**Acylcarnitine profile of WM47 human melanoma xenograft tumors in mice on a control diet**

WM47 is a BRAF-mutant human melanoma line, grown here as xenografts in immunocompromised mice on a standard control diet. Snap-frozen tumors were extracted and run on a targeted acylcarnitine panel. The panel reports free carnitine and the acyl-carnitine esters formed during mitochondrial fat and amino-acid oxidation.

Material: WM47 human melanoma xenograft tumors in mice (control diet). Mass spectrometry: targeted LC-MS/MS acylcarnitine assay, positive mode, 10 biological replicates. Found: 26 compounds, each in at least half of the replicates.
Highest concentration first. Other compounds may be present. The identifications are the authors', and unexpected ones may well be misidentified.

| Rank | Molecule |
| --- | --- |
| 1 | Carnitine |
| 2 | CAR 2:0 |
| 3 | CAR 18:1 |
| 4 | CAR 4:0 |
| 5 | CAR 16:0 |
| 6 | CAR 18:0 |
| 7 | CAR 4:0;OH |
| 8 | CAR 3:0 |
| 9 | CAR 18:2 |
| 10 | CAR 14:0 |
| 11 | CAR 4:0;DC |
| 12 | Isobutyrylcarnitine |
| 13 | CAR 20:4 |
| 14 | Isovalerylcarnitine |
| 15 | CAR 6:0 |
| 16 | CAR 12:0 |
| 17 | CAR 18:0;OH |
| 18 | CAR 16:0;OH |
| 19 | CAR 6:0;OH |
| 20 | CAR 8:0 |
| 21 | CAR 10:0 |
| 22 | CAR 16:1;OH |
| 23 | CAR 12:0;OH |
| 24 | CAR 5:1 |
| 25 | CAR 5:0 |
| 26 | CAR DC5:0;3Me |

Free carnitine is the most abundant of the measured species, followed by acetylcarnitine. Oleoyl-, butyryl- and palmitoylcarnitine come next. The tumors include mouse-derived stroma and blood.